== coaD, Phosphopantetheine adenylyltransferase in Bacillus subtilis [O34797] ==

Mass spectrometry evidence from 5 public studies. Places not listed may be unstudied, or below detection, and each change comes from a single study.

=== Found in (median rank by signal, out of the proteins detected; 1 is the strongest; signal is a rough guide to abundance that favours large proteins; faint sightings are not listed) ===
- cultured cells [no. 940 of 1700 (4 studies, 850 to 1400)]
- pellicle biofilm [no. 1500 of 2500 (1 study)]

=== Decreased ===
- pellicle biofilm of Bacillus subtilis NCIB 3610; 32 h vs 8 h of biofilm growth: 1.6x (n=3)